Homo sapiens MUCL1 (Mucin-like protein 1)

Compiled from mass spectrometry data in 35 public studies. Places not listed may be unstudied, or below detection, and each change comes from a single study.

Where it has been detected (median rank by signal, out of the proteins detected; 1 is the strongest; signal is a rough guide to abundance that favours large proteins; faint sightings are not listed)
- sweat  no. 4 of 920 (2 studies)
- mammary xenograft tumor (Homo sapiens with Mus musculus)  no. 63 of 8300 (1 study)
- transplanted colon organoids  no. 330 of 4700 (1 study)
- tear fluid  no. 370 of 1800 (5 studies, 25 to 840)
- bronchoalveolar lavage fluid  no. 470 of 1800 (1 study)
- buccal epithelial cells  no. 310 of 440 (1 study)
- skin  no. 740 of 2200 (4 studies, 150 to 1500)
- colon goblet cells  no. 1500 of 6800 (1 study)
- tubulointerstitium  no. 690 of 1300 (1 study)
- pancreas  no. 1600 of 6200 (1 study)
- B cells  no. 1200 of 2000 (1 study)
- naive B cells  no. 1200 of 1800 (1 study)
- colon organoids  no. 2400 of 7500 (1 study)
- CD8+ T cells  no. 1400 of 2100 (1 study)
- fibroblastic foci  no. 1600 of 2700 (1 study)
- intermediate monocytes  no. 2100 of 4100 (1 study)
- iPSC-derived astrocytes (Homo sapiens with JC polyomavirus)  no. 2900 of 7600 (1 study)
- epithelium overlying fibroblastic foci  no. 1700 of 2500 (1 study)
- breast  no. 3100 of 7300 (1 study)
- BT-474 cells  no. 3200 of 8000 (2 studies, 1300 to 5100)
- breast tumor  no. 3100 of 6700 (1 study)
- cardiac organoids  no. 3400 of 6600 (1 study)
- NALM-6 cells  no. 4000 of 8100 (1 study)

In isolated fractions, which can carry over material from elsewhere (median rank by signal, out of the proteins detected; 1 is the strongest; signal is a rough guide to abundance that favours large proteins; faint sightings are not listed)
- colorectal cancer organoids, culture medium  no. 250 of 3700 (1 study)
- wound fluid, peptide fraction (<30 kDa filtrate)  no. 180 of 840 (1 study)
- A549 cells, late endosomes (Homo sapiens with Influenza A virus)  no. 1900 of 7200 (1 study)

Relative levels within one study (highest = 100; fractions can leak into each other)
- HCC2157 cells 100, BT-549 cells 22, MDA-MB-453 cells 20, HCC1937 cells 20, down to HCC1599 cells 13
- fractions of blood plasma: whole 100, depleted of abundant proteins 14

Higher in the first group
- differentiated epithelial cells of human colon organoids grown in vitro vs stem cells of human colon organoids grown in vitro; differentiated cells vs stem cells: 1.9× (n=3)

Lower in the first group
- full-thickness skin biopsies from leg wounds of healthy older adults; 2 days after wounding vs 1 day after wounding: 2.7× (n=14)
- full-thickness skin biopsies from leg wounds of healthy older adults; 7 days after wounding vs 1 day after wounding: 3.8× (n=14)

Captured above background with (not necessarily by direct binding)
- pull-downs from human tear fluid; galectin-3 bead pull-down vs blocked control beads: quantified only in Gal-3 beads (n=3)

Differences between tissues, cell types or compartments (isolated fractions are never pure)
- Homo sapiens CD4+ T cells; nucleus vs cytosol, resting cells: 3.3× higher (n=3)
- Homo sapiens; PC3 vs 22RV1 cells, both vehicle controls in full medium: 7.4× lower (n=2)